## PE 18:2_22:0

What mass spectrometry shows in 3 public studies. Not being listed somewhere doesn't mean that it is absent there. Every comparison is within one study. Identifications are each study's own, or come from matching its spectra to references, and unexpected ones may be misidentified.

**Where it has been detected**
• bulb (Allium sativum) — 1 study
• fruit (Fragaria x ananassa) — 1 study
• Hep3B cells (Homo sapiens) — 1 study
• leaf (Lactuca sativa) — 1 study
• fruit (Malus domestica) — 1 study
• liver (Mus musculus) — 1 study
• liver tumor (Mus musculus) — 1 study
• leaf (Ocimum basilicum) — 1 study
• fruit (Solanum lycopersicum) — 1 study

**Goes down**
• human Hep3B cells expressing PNPLA3(I148M); oleic acid (24 h) vs basal medium, in PNPLA3(I148M) cells: 1.6x (n=12)